RPA2 proximity partners in human U-2 OS cells under blue-light-induced condensation, compared with a TurboID-only control

U-2 OS, a human osteosarcoma line that maintains telomeres by alternative lengthening of telomeres (ALT), was engineered to express RPA2, a subunit of the single-stranded DNA-binding complex RPA, fused to the biotin ligase TurboID, mCherry and the light-sensitive Cry2 domain. Blue light clusters Cry2, which drives RPA2 into condensates, while TurboID biotinylates nearby proteins during a short biotin pulse. Biotinylated proteins were captured on streptavidin and compared with cells expressing TurboID-mCherry-Cry2 without RPA2, also illuminated.

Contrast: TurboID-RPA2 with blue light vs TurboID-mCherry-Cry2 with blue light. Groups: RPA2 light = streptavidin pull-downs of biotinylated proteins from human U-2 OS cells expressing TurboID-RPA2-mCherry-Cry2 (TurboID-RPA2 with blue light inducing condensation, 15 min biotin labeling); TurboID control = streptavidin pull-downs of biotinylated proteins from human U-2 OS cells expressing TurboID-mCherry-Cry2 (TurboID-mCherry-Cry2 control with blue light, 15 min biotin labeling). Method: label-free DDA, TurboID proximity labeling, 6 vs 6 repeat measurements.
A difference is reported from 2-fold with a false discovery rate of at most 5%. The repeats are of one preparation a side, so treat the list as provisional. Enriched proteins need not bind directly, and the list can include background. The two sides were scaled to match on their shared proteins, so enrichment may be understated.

Of 1266 proteins tested, 54 were enriched.

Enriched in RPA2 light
{"gene": "RPA1", "fold": "140×", "consistent replicates": "6/6"}
{"gene": "RPA3", "fold": "21×", "consistent replicates": "6/6"}
{"gene": "NEXN", "fold": "8.5×", "consistent replicates": "6/6"}
{"gene": "RMI1", "fold": "6.6×", "consistent replicates": "6/6"}
{"gene": "H2AC20/H2AC18", "fold": "6.1×", "consistent replicates": "6/6"}
{"gene": "FANCM", "fold": "6×", "consistent replicates": "6/6"}
{"gene": "CENPX", "fold": "5.1×", "consistent replicates": "6/6"}
{"gene": "MTHFR", "fold": "4.6×", "consistent replicates": "6/6"}
{"gene": "TOP2B", "fold": "4.4×", "consistent replicates": "6/6"}
{"gene": "GNAI2", "fold": "4.4×", "consistent replicates": "6/6"}
{"gene": "SNAP23", "fold": "3.9×", "consistent replicates": "6/6"}
{"gene": "TOP3A", "fold": "3.9×", "consistent replicates": "6/6"}
{"gene": "SNRPF", "fold": "3.6×", "consistent replicates": "6/6"}
{"gene": "SNRPN/SNRPB", "fold": "3.3×", "consistent replicates": "6/6"}
{"gene": "SLC25A1", "fold": "3.2×", "consistent replicates": "6/6"}
{"gene": "MYH10", "fold": "3.1×", "consistent replicates": "6/6"}
{"gene": "MYO1D", "fold": "2.8×", "consistent replicates": "6/6"}
{"gene": "YES1", "fold": "2.7×", "consistent replicates": "6/6"}
{"gene": "SNRPD1", "fold": "2.7×", "consistent replicates": "6/6"}
{"gene": "H2AC14/H2AC12/H2AJ/…", "fold": "2.6×", "consistent replicates": "6/6"}
{"gene": "SLC25A6/SLC25A4", "fold": "2.6×", "consistent replicates": "6/6"}
{"gene": "RAD50", "fold": "2.5×", "consistent replicates": "6/6"}
{"gene": "IMMT", "fold": "2.5×", "consistent replicates": "6/6"}
{"gene": "FLII", "fold": "2.5×", "consistent replicates": "6/6"}
{"gene": "TOP2A", "fold": "2.4×", "consistent replicates": "6/6"}
{"gene": "FLNC", "fold": "2.4×", "consistent replicates": "6/6"}
{"gene": "MYH9", "fold": "2.4×", "consistent replicates": "6/6"}
{"gene": "MISP", "fold": "2.3×", "consistent replicates": "6/6"}
{"gene": "FXR1", "fold": "2.3×", "consistent replicates": "6/6"}
{"gene": "APOBEC3B", "fold": "2.3×", "consistent replicates": "6/6"}
{"gene": "MGST3", "fold": "2.3×", "consistent replicates": "5/5"}
{"gene": "GNB1", "fold": "2.3×", "consistent replicates": "6/6"}
{"gene": "MYL6", "fold": "2.2×", "consistent replicates": "6/6"}
{"gene": "TUBB3", "fold": "2.2×", "consistent replicates": "6/6"}
{"gene": "VIM", "fold": "2.2×", "consistent replicates": "6/6"}
{"gene": "ACTN4", "fold": "2.2×", "consistent replicates": "6/6"}
{"gene": "LUZP1", "fold": "2.1×", "consistent replicates": "6/6"}
{"gene": "SNRPG/SNRPGP15", "fold": "2.1×", "consistent replicates": "6/6"}
{"gene": "THOC7", "fold": "2.1×", "consistent replicates": "6/6"}
{"gene": "KRT8", "fold": "2.1×", "consistent replicates": "6/6"}
{"gene": "ACTG1/ACTB", "fold": "2.1×", "consistent replicates": "6/6"}
{"gene": "CTNNB1", "fold": "2.1×", "consistent replicates": "6/6"}
{"gene": "TRMT1L", "fold": "2.1×", "consistent replicates": "6/6"}
{"gene": "THOC1", "fold": "2.1×", "consistent replicates": "6/6"}
{"gene": "GNAI3", "fold": "2×", "consistent replicates": "6/6"}
{"gene": "SLC25A5", "fold": "2×", "consistent replicates": "6/6"}

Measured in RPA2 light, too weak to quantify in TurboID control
{"gene": "THY1", "replicates detected": "6/6"}
{"gene": "RAD52", "replicates detected": "6/6"}
{"gene": "MTCH2", "replicates detected": "5/6"}
{"gene": "DSG2", "replicates detected": "6/6"}
{"gene": "CHTF18", "replicates detected": "6/6"}
{"gene": "BRIP1", "replicates detected": "6/6"}
{"gene": "IMPDH2", "replicates detected": "5/6"}
{"gene": "HMGXB4", "replicates detected": "6/6"}

The other two RPA subunits, RPA1 and RPA3, lead the list; other enriched proteins include components of the BLM–TOP3A–RMI dissolvasome (RMI1, TOP3A) and associated repair factors such as FANCM, RAD52, BRIP1 and RAD50. The control fusion lacks RPA2 entirely, so these enrichments reflect proximity to RPA2 in general and not only to its light-induced condensates. The fusion was overexpressed from a doxycycline-inducible construct on top of endogenous RPA. The six replicates per condition are technical repeats from a single experiment, so biological variation between independent cultures is not captured.